**Slp2p (SLP2) in Candida albicans**

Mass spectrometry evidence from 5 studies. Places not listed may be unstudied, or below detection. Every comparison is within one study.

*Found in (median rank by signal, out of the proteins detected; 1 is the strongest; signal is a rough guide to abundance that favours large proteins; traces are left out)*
- cultured cells; rank 1300 of 3900 (2 studies, 1100 to 1600)
- bone marrow-derived macrophages (Mus musculus with Candida albicans); rank 4200 of 9300 (1 study)

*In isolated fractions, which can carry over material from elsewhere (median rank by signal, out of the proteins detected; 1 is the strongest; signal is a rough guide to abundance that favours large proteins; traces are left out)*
- cultured cells, mitochondria; rank 300 of 2000 (1 study)

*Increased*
- YNB-NAG vs YNB minimal medium — Candida albicans SC5314 cells — 3.1-fold (n=4)
- Lee medium vs YNB minimal medium — Candida albicans SC5314 cells — 3.1-fold (n=4)
- Spider medium vs YNB minimal medium — Candida albicans SC5314 cells — 3.6-fold (n=4)